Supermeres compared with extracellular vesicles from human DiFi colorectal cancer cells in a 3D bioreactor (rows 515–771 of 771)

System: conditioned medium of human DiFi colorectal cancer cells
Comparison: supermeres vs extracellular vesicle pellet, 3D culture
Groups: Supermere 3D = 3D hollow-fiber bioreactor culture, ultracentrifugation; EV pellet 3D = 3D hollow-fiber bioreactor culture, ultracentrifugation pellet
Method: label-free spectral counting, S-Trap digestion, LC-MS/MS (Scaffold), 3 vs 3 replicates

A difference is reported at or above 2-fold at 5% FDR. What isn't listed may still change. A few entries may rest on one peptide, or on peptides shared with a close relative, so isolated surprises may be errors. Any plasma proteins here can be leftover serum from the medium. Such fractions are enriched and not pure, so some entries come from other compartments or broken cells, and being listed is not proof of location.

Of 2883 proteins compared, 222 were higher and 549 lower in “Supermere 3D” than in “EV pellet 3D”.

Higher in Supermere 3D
SERPINB1: 2.6x, 3/3 agree; PGAM1: 2.5x, 3/3 agree; NME1: 2.5x, 3/3 agree; PTK7: 2.5x, 3/3 agree; GSR: 2.5x, 3/3 agree; YWHAZ: 2.5x, 3/3 agree; TFG: 2.5x, 3/3 agree; TALDO1: 2.5x, 3/3 agree; NME2: 2.4x, 3/3 agree.
FH: 2.4x, 3/3 agree; CTSA: 2.4x, 3/3 agree; CAPRIN1: 2.4x, 3/3 agree; TPM1: 2.4x, 3/3 agree; GGH: 2.3x, 3/3 agree; HSPA8: 2.3x, 3/3 agree; PSME1: 2.3x, 3/3 agree; AGRN: 2.3x, 3/3 agree; ACY1: 2.3x, 3/3 agree.
ERO1A: 2.3x, 3/3 agree; NPEPPS: 2.3x, 3/3 agree; PFAS: 2.2x, 3/3 agree; SELENBP1: 2.2x, 3/3 agree; GSTP1: 2.2x, 3/3 agree; LTA4H: 2.2x, 3/3 agree; UGGT1: 2.2x, 3/3 agree; TXNDC5: 2.1x, 3/3 agree; CLSTN2: 2.1x, 3/3 agree.
PRDX1: 2.1x, 3/3 agree; SPTAN1: 2.1x, 3/3 agree; YWHAE: 2x, 3/3 agree; EZR: 2x, 3/3 agree.

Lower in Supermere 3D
H2BC4: 3.5x, 3/3 agree; CRYZ: 3.4x, 3/3 agree; COMT: 3.4x, 3/3 agree; PSMB2: 3.4x, 3/3 agree; TUBB4A: 3.4x, 3/3 agree; CAND1: 3.3x, 3/3 agree; UGDH: 3.2x, 3/3 agree; PSMA7: 3.2x, 3/3 agree; SPR: 3.2x, 3/3 agree; ACTB: 3.1x, 3/3 agree; PSMB8: 3.1x, 3/3 agree; H3C15: 3.1x, 3/3 agree; CCT8: 3.1x, 3/3 agree; TUBB4B: 3.1x, 3/3 agree; VPS35: 3.1x, 3/3 agree; PDCD6IP: 3x, 3/3 agree; TUBB3: 3x, 3/3 agree; PYGB: 3x, 3/3 agree; TUBB: 3x, 3/3 agree.
ARF3: 3x, 3/3 agree; VCP: 3x, 3/3 agree; SORD: 2.9x, 3/3 agree; LANCL2: 2.9x, 3/3 agree; GARS1: 2.9x, 3/3 agree; DSTN: 2.9x, 3/3 agree; EIF3B: 2.8x, 3/3 agree; DPEP1: 2.7x, 3/3 agree; H4C1: 2.7x, 3/3 agree; NDRG1: 2.7x, 3/3 agree; IPO7: 2.6x, 3/3 agree; MME: 2.6x, 3/3 agree; PSMA4: 2.6x, 3/3 agree; HNRNPK: 2.6x, 3/3 agree; PCBP1: 2.6x, 3/3 agree; TUBA4A: 2.5x, 3/3 agree; USP14: 2.5x, 3/3 agree; PKM: 2.5x, 3/3 agree; ACTC1: 2.3x, 3/3 agree.
TUBA1B: 2.3x, 3/3 agree; PPP2R1A: 2.3x, 3/3 agree; KIF5B: 2.3x, 3/3 agree; WDR1: 2.3x, 3/3 agree; TUBA1A: 2.3x, 3/3 agree; ACTR2: 2.3x, 3/3 agree; FKBP4: 2.3x, 3/3 agree; TUBA1C: 2.2x, 3/3 agree; MYH14: 2.1x, 3/3 agree; ACTBL2: 2.1x, 3/3 agree; SERPINB5: 2.1x, 3/3 agree; KPNB1: 2.1x, 3/3 agree.

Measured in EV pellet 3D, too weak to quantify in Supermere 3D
CLTA: 3/3 replicates; GPA33: 3/3 replicates; RPS6KA1: 3/3 replicates; ACTL6A: 3/3 replicates; EIF5B: 3/3 replicates; DYNC1LI1: 3/3 replicates; FERMT1: 3/3 replicates; ARRDC1: 3/3 replicates; FLII: 3/3 replicates; DNAJA1: 3/3 replicates; MMS19: 3/3 replicates; MAPK3: 3/3 replicates; RABGAP1: 3/3 replicates; NAXD: 3/3 replicates; EIF2S2: 3/3 replicates; MCM4: 3/3 replicates.
CTBP1: 3/3 replicates; ARF6: 3/3 replicates; CTBP2: 3/3 replicates; TRIM25: 3/3 replicates; RPL24: 3/3 replicates; EFTUD2: 3/3 replicates; SCFD1: 3/3 replicates; RPL13A: 3/3 replicates; XPO4: 3/3 replicates; NAPA: 3/3 replicates; MAN2C1: 3/3 replicates; H1-5: 3/3 replicates; COPS2: 3/3 replicates; ETHE1: 3/3 replicates; RPL21: 3/3 replicates; TOP1: 3/3 replicates.
ACAA1: 3/3 replicates; TRIM28: 3/3 replicates; PRPF19: 3/3 replicates; TMOD3: 3/3 replicates; GRB2: 3/3 replicates; WDR77: 3/3 replicates; NSF: 3/3 replicates; ECHDC1: 3/3 replicates; PAPSS1: 3/3 replicates; RPL19: 3/3 replicates; RPL32: 3/3 replicates; SLC16A1: 3/3 replicates; BSG: 3/3 replicates; DDX39A: 3/3 replicates; RPL35: 3/3 replicates; CAPN5: 3/3 replicates.
DDX5: 3/3 replicates; POLR2B: 3/3 replicates; RPS23: 3/3 replicates; RANGAP1: 3/3 replicates; CNOT1: 3/3 replicates; GYG1: 3/3 replicates; GNB2: 3/3 replicates; PYCR3: 3/3 replicates; PRPSAP2: 3/3 replicates; RPL27A: 3/3 replicates; VPS4B: 3/3 replicates; THOC2: 3/3 replicates; GMPPB: 3/3 replicates; TBL1XR1: 3/3 replicates; AKR7A2: 3/3 replicates; DYNC1LI2: 3/3 replicates.
AP3D1: 3/3 replicates; APOE: 3/3 replicates; NAT10: 3/3 replicates; MCM2: 3/3 replicates; ITGA2: 3/3 replicates; EEF1E1: 3/3 replicates; CLDN3: 3/3 replicates; CUL2: 3/3 replicates; FRYL: 3/3 replicates; NAA15: 3/3 replicates; CLDN1: 3/3 replicates; SRSF7: 3/3 replicates; SRP72: 3/3 replicates; CD151: 3/3 replicates; RPL36: 3/3 replicates; DDX6: 3/3 replicates.
GNB1: 3/3 replicates; RECQL: 3/3 replicates; AP1M1: 3/3 replicates; ARL1: 3/3 replicates; GPX1: 3/3 replicates; SULT2B1: 3/3 replicates; AP2S1: 3/3 replicates; GMPPA: 3/3 replicates; EXOC4: 3/3 replicates; TJP2: 3/3 replicates; RAB35: 3/3 replicates; ABHD14B: 3/3 replicates; GPS1: 3/3 replicates; PDS5B: 3/3 replicates; MSH2: 3/3 replicates; CLDN7: 3/3 replicates.
MCM7: 3/3 replicates; MYO18A: 3/3 replicates; RTRAF: 3/3 replicates; TEP1: 3/3 replicates; GNAS: 3/3 replicates; COPS4: 3/3 replicates; RPL37A: 3/3 replicates; KCMF1: 3/3 replicates; RPL36AL: 3/3 replicates; DYNLT3: 3/3 replicates; ABRAXAS2: 3/3 replicates; ATP6V1H: 3/3 replicates; SERBP1: 3/3 replicates; MYO1C: 3/3 replicates; AP3B1: 3/3 replicates; NSUN2: 3/3 replicates.
RTN4: 3/3 replicates; ATP1B1: 3/3 replicates; ATP1B3: 3/3 replicates; ACACA: 3/3 replicates; SRM: 3/3 replicates; SMC3: 3/3 replicates; YES1: 3/3 replicates; SLC29A1: 3/3 replicates; SRPK1: 3/3 replicates; PCID2: 3/3 replicates; PYCR1: 3/3 replicates; TRIP13: 3/3 replicates; FARP1: 3/3 replicates; RAB8A: 3/3 replicates; CSTF1: 3/3 replicates; GOLPH3: 3/3 replicates.
SRSF3: 3/3 replicates; HDAC1: 3/3 replicates; ARL8B: 3/3 replicates; WDR12: 3/3 replicates; TRMT6: 3/3 replicates; KPNA6: 3/3 replicates; RPL28: 3/3 replicates; RPL34: 3/3 replicates; SCARB2: 3/3 replicates; LRRC47: 3/3 replicates; RPS27: 3/3 replicates; SLC1A4: 3/3 replicates; MTREX: 3/3 replicates; DEK: 3/3 replicates; FCSK: 3/3 replicates; SRP68: 3/3 replicates.
MTOR: 3/3 replicates; GYG2: 3/3 replicates; UNC45A: 3/3 replicates; SBDS: 3/3 replicates; QNG1: 3/3 replicates; RPL36A: 3/3 replicates; HDLBP: 3/3 replicates; GEMIN4: 3/3 replicates; DKC1: 3/3 replicates; UBE2O: 3/3 replicates; F11R: 3/3 replicates; COPS6: 3/3 replicates; MRI1: 3/3 replicates; HNRNPDL: 3/3 replicates; PCK1: 3/3 replicates; GNAI2: 3/3 replicates.
TRIM16: 3/3 replicates; PMM2: 3/3 replicates; SDCBP2: 3/3 replicates; SRC: 3/3 replicates; SEC16A: 3/3 replicates; CNP: 3/3 replicates; PSMB10: 3/3 replicates; EIF2B1: 3/3 replicates; FOCAD: 3/3 replicates; NAA10: 3/3 replicates; RPL29: 3/3 replicates; CTNND1: 3/3 replicates; TTYH3: 3/3 replicates; U2AF1L5: 3/3 replicates; HDAC2: 3/3 replicates; POLR1C: 3/3 replicates.